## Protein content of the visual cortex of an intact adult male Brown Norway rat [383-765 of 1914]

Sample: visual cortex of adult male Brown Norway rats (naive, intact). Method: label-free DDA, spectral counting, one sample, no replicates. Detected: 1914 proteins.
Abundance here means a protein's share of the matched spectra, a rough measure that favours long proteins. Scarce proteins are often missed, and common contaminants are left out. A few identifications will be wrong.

| Gene name | Share (%) |
| --- | --- |
| St13 | 0.066 |
| Ppa1 | 0.066 |
| Ppfia3 | 0.066 |
| Atp5if1 | 0.066 |
| Acat2 | 0.066 |
| Cadps | 0.066 |
| Wasf1 | 0.066 |
| Sucla2 | 0.066 |
| Epb41l2 | 0.066 |
| Dync1li1 | 0.066 |
| Lrpap1 | 0.066 |
| Ganab | 0.066 |
| Camkv | 0.066 |
| Ywhaq | 0.066 |
| Pdia6 | 0.066 |
| Prps1 | 0.066 |
| Elob | 0.066 |
| Eif4h | 0.066 |
| Ca1 | 0.066 |
| Pea15 | 0.066 |
| Ppp2cb | 0.066 |
| Csnk2a1 | 0.066 |
| Ppp3cb | 0.066 |
| Capzb | 0.066 |
| Gdi2 | 0.066 |
| Oat | 0.066 |
| Prdx2 | 0.063 |
| Ablim1 | 0.063 |
| Ehd3 | 0.063 |
| Scg2 | 0.063 |
| Icam5 | 0.063 |
| Ahcy | 0.063 |
| Cox5a | 0.063 |
| Cct4 | 0.063 |
| Ndufs4 | 0.063 |
| Hint1 | 0.063 |
| Fkbp1a | 0.063 |
| Abr | 0.063 |
| Nudc | 0.063 |
| Etfb | 0.063 |
| Necap1 | 0.063 |
| Marcks | 0.063 |
| Anxa5 | 0.063 |
| App | 0.063 |
| Scrn1 | 0.063 |
| Khsrp | 0.063 |
| Vdac1 | 0.063 |
| Lin7a | 0.063 |
| Atic | 0.063 |
| Uqcrfs1 | 0.063 |
| Gripap1 | 0.063 |
| Ndufb10 | 0.063 |
| Ddx3x | 0.063 |
| Hpca | 0.063 |
| A0A173DW41 | 0.063 |
| Mapre2 | 0.063 |
| Tbcb | 0.063 |
| Hagh | 0.06 |
| Psmc5 | 0.06 |
| Psma6 | 0.06 |
| Ca2 | 0.06 |
| Caprin1 | 0.06 |
| Strap | 0.06 |
| Dlst | 0.06 |
| Gpx1 | 0.06 |
| Rpsa | 0.06 |
| Cdc37 | 0.06 |
| Etfa | 0.06 |
| Actr2 | 0.06 |
| Palm | 0.06 |
| Cacna2d1 | 0.06 |
| Aco1 | 0.06 |
| Cops4 | 0.06 |
| Taf15 | 0.06 |
| Atp5pd | 0.06 |
| Crip2 | 0.06 |
| Hnrnpa1 | 0.06 |
| Ppid | 0.06 |
| Taldo1 | 0.06 |
| Suclg1 | 0.057 |
| Wdr7 | 0.057 |
| Cask | 0.057 |
| Trim2 | 0.057 |
| Ube2n | 0.057 |
| Csde1 | 0.057 |
| Csrp1 | 0.057 |
| Irgq | 0.057 |
| Pcbp1 | 0.057 |
| Cplx2 | 0.057 |
| Tardbp | 0.057 |
| Ak4 | 0.057 |
| Blvrb_predicted | 0.057 |
| Cnrip1 | 0.057 |
| Anp32a | 0.057 |
| Scp2 | 0.057 |
| Phgdh | 0.057 |
| Cox5b | 0.057 |
| Tjp1 | 0.057 |
| Kcnab2 | 0.057 |
| Ensa | 0.057 |
| Adap1 | 0.057 |
| Pdap1 | 0.057 |
| Hnrnpc | 0.057 |
| Prkcb1 | 0.057 |
| Sh3kbp1 | 0.057 |
| Appl1 | 0.057 |
| Shank1 | 0.057 |
| Pa2g4 | 0.057 |
| Fubp1 | 0.057 |
| Hbb-b1 | 0.057 |
| Naxd | 0.054 |
| Rps3a | 0.054 |
| Rplp2 | 0.054 |
| Pfn2 | 0.054 |
| rCG_42519 | 0.054 |
| Chchd6 | 0.054 |
| Ppp2r2a | 0.054 |
| Acly | 0.054 |
| Eif5a | 0.054 |
| Rab14 | 0.054 |
| Dmxl2 | 0.054 |
| Tpm4 | 0.054 |
| Atp5pf | 0.054 |
| Prdx3 | 0.054 |
| Psma2 | 0.054 |
| Echs1 | 0.054 |
| Stoml2 | 0.054 |
| Acta2 | 0.054 |
| Ndufa8 | 0.054 |
| Lgi1 | 0.054 |
| Septin8 | 0.054 |
| Impact | 0.054 |
| Sirt2 | 0.054 |
| 6430548M08Rikl | 0.054 |
| Ctbp1 | 0.054 |
| Prkcsh | 0.054 |
| Coro1c | 0.054 |
| Strn4 | 0.054 |
| H1f2 | 0.054 |
| Sh3gl3 | 0.054 |
| Pgm1 | 0.054 |
| Hadh | 0.054 |
| Pals2 | 0.054 |
| Ndufs8 | 0.054 |
| Prkar1a | 0.054 |
| Ddah2 | 0.054 |
| Atp1b1 | 0.054 |
| Dync1i2 | 0.051 |
| Ak5 | 0.051 |
| Cavin1 | 0.051 |
| Ubqln2 | 0.051 |
| Cyrib | 0.051 |
| Myl6 | 0.051 |
| Cdc42ep4 | 0.051 |
| Mink1 | 0.051 |
| Cox6a1 | 0.051 |
| Ddb1 | 0.051 |
| Cox4i1 | 0.051 |
| Asrgl1 | 0.051 |
| Itpa | 0.051 |
| Lancl1 | 0.051 |
| Glod4 | 0.051 |
| Ctnnb1 | 0.051 |
| Anks1b | 0.051 |
| Pip4k2b | 0.051 |
| Camk2d | 0.051 |
| Srsf4 | 0.051 |
| Hp | 0.051 |
| Fkbp3 | 0.051 |
| Ablim2 | 0.051 |
| Pak3 | 0.051 |
| Cfl2 | 0.051 |
| Cend1 | 0.051 |
| Nme1 | 0.051 |
| Sdhb | 0.051 |
| Serpina3l | 0.051 |
| Strn3 | 0.051 |
| Tceal5 | 0.051 |
| Syn3 | 0.051 |
| Atp6v1d | 0.051 |
| Srsf2 | 0.051 |
| Gsta3 | 0.051 |
| Wars1 | 0.051 |
| Rnf14 | 0.051 |
| Ctsd | 0.051 |
| Hadha | 0.051 |
| Rabggta | 0.047 |
| Ddx17 | 0.047 |
| Manf | 0.047 |
| Rap1gds1 | 0.047 |
| Calb2 | 0.047 |
| Pcsk1n | 0.047 |
| Cadm2 | 0.047 |
| Aldh1l1 | 0.047 |
| Glo1 | 0.047 |
| Eef1d | 0.047 |
| Aldh1b1 | 0.047 |
| Ubap2l | 0.047 |
| Srsf3 | 0.047 |
| Anxa11 | 0.047 |
| Cpe | 0.047 |
| Rack1 | 0.047 |
| Rbm14 | 0.047 |
| Me3 | 0.047 |
| Cacybp | 0.047 |
| Ugp2 | 0.047 |
| Coro1b | 0.047 |
| Dbt | 0.047 |
| Tpp2 | 0.047 |
| Nipsnap1 | 0.047 |
| Ncdn | 0.047 |
| Tagln | 0.047 |
| Nckap1 | 0.047 |
| Itpka | 0.047 |
| Sf3b2 | 0.047 |
| Lmnb2 | 0.047 |
| Vps35 | 0.047 |
| Ctsb | 0.047 |
| Ptprd | 0.047 |
| Tollip | 0.047 |
| Cracdl | 0.047 |
| Ppp5c | 0.047 |
| Tmsb4x | 0.047 |
| Rps19 | 0.047 |
| Hgs | 0.047 |
| Itsn1 | 0.047 |
| Impa1 | 0.047 |
| Hsd17b10 | 0.047 |
| Yars1 | 0.047 |
| Opa1 | 0.047 |
| Sh3bgrl3 | 0.047 |
| Ppp1r1a | 0.047 |
| Phb2 | 0.047 |
| Hebp1 | 0.047 |
| Cst3 | 0.047 |
| Chchd3 | 0.047 |
| Mapk1 | 0.047 |
| Nova2 | 0.047 |
| Xpnpep1 | 0.044 |
| Camk2g | 0.044 |
| Kif5c | 0.044 |
| Itih4 | 0.044 |
| Rab3a | 0.044 |
| Sgta | 0.044 |
| Cadm3 | 0.044 |
| Gmfb | 0.044 |
| Gpd1 | 0.044 |
| Mtpn | 0.044 |
| Dynll2 | 0.044 |
| Mrpl12 | 0.044 |
| Cdv3 | 0.044 |
| Gsto1 | 0.044 |
| Rps27a | 0.044 |
| Ahsg | 0.044 |
| Dstn | 0.044 |
| Grpel1 | 0.044 |
| Gpm6a | 0.044 |
| Adh5 | 0.044 |
| P11517 | 0.044 |
| Cald1 | 0.044 |
| Psma7 | 0.044 |
| Dnaja1 | 0.044 |
| Rab11b | 0.044 |
| Q6P769 | 0.044 |
| Ran | 0.044 |
| Chgb | 0.044 |
| Rad23b | 0.044 |
| Dlg4 | 0.044 |
| Cat | 0.044 |
| Arpc1a | 0.044 |
| Vps26b | 0.044 |
| Dclk1 | 0.044 |
| Akap5 | 0.044 |
| Kbtbd11 | 0.044 |
| Atp1a1 | 0.044 |
| Synrg | 0.044 |
| Txnrd1 | 0.044 |
| Psmd4 | 0.044 |
| Strn | 0.044 |
| Atp6v1h | 0.044 |
| Pitpna | 0.044 |
| Phyhip | 0.044 |
| Ivd | 0.044 |
| Eif4a1 | 0.044 |
| Cp | 0.044 |
| Erc1 | 0.041 |
| Serbp1 | 0.041 |
| Rbmx | 0.041 |
| Mpp3 | 0.041 |
| Pfn1 | 0.041 |
| Ptbp2 | 0.041 |
| Olfm1 | 0.041 |
| Clint1 | 0.041 |
| Myl12b | 0.041 |
| Prpf19 | 0.041 |
| Akr7a2 | 0.041 |
| Ndufs2 | 0.041 |
| Ruvbl2 | 0.041 |
| A6IS32 | 0.041 |
| Nudcd3 | 0.041 |
| Acsf2 | 0.041 |
| Arf1 | 0.041 |
| Lap3 | 0.041 |
| Snrnp70 | 0.041 |
| Cep170b | 0.041 |
| Washc2 | 0.041 |
| C1qbp | 0.041 |
| Pacsin2 | 0.041 |
| Ppp1r1b | 0.041 |
| Gpt | 0.041 |
| Ppp1r12a | 0.041 |
| Psip1 | 0.041 |
| Ddt | 0.041 |
| Psap | 0.041 |
| Aip | 0.041 |
| Aimp1 | 0.041 |
| Atp5pb | 0.041 |
| Eef1b2 | 0.041 |
| Ranbp1 | 0.041 |
| Pin1 | 0.041 |
| Bsg | 0.041 |
| Tpt1 | 0.041 |
| Aldh9a1 | 0.041 |
| Pycr3 | 0.041 |
| Fabp3 | 0.041 |
| Atp6v1c1 | 0.041 |
| Nolc1 | 0.041 |
| Tcp1 | 0.041 |
| Sf3a1 | 0.041 |
| rCG_50095 | 0.041 |
| Adgrl1 | 0.041 |
| Pdxp | 0.041 |
| Psma3 | 0.041 |
| Stam | 0.041 |
| Stx1b | 0.041 |
| Rab2a | 0.041 |
| Ethe1 | 0.041 |
| Nt5dc3 | 0.041 |
| Rpl6 | 0.041 |
| Gpd1l | 0.041 |
| Rab1A | 0.041 |
| Hnrnpdl | 0.041 |
| Ppme1 | 0.041 |
| Tuba1b | 0.038 |
| Acyp2 | 0.038 |
| Pfdn2 | 0.038 |
| Arpc5l | 0.038 |
| Uchl3 | 0.038 |
| Sec23a | 0.038 |
| Ptgr2 | 0.038 |
| Arhgef7 | 0.038 |
| Gnb2 | 0.038 |
| Pafah1b2 | 0.038 |
| Ccar2 | 0.038 |
| Erp44 | 0.038 |
| Q4JFL6 | 0.038 |
| Dynll1 | 0.038 |
| Hdlbp | 0.038 |
| Kctd12 | 0.038 |
| rCG_57450 | 0.038 |
| Dnm3 | 0.038 |
| Rab11fip5 | 0.038 |
| Lonp1 | 0.038 |
| Agap3 | 0.038 |
| Adgrl3 | 0.038 |
| Snx3 | 0.038 |
| Nars1 | 0.038 |
| Dnajb11 | 0.038 |
| Srr | 0.038 |
| Fkbp4 | 0.038 |
| Eea1 | 0.038 |
| Rap1gap2 | 0.038 |
| Hnrnpll | 0.038 |
| Setd7 | 0.038 |
| Sirpa | 0.038 |
| Guk1 | 0.038 |
| Dusp3 | 0.038 |
| Actr1b | 0.038 |
| Pfas | 0.038 |
| Nptxr | 0.038 |
| Map4 | 0.038 |
| Ppm1h | 0.038 |
| Evl | 0.038 |